fumC1 – Fumarate hydratase class II 1, Pseudomonas aeruginosa [Q9I587]

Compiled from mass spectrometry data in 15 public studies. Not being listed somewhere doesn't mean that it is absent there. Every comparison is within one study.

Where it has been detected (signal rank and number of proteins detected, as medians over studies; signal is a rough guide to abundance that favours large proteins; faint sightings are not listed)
cultured cells [rank 490 of 2800 (12 studies, middle half 340 to 790)]
cultured cells (Pseudomonas aeruginosa with Pseudomonas phage phiKZ) [rank 1500 of 3000 (2 studies, 1200 to 1800)]
cultured cells (Pseudomonas aeruginosa with Pseudomonas phage WCHPA-P1) [rank 1600 of 3400 (1 study)]

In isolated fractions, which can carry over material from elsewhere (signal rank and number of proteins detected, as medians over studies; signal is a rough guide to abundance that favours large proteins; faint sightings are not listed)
cultured cells, culture medium [rank 82 of 350 (1 study)]
cultured cells, membranes [rank 800 of 3600 (1 study)]

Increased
carbenicillin (4 h) vs untreated 4 h control [Pseudomonas aeruginosa clinical isolate LESB58 grown in cation-adjusted Mueller-Hinton broth]: 2.1x (n=4)

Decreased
24 h carbon starvation (after nitrogen starvation) vs 48 h nitrogen starvation [Pseudomonas aeruginosa UCBPP-PA14 cells in MOPS minimal medium]: 1.5x (n=4)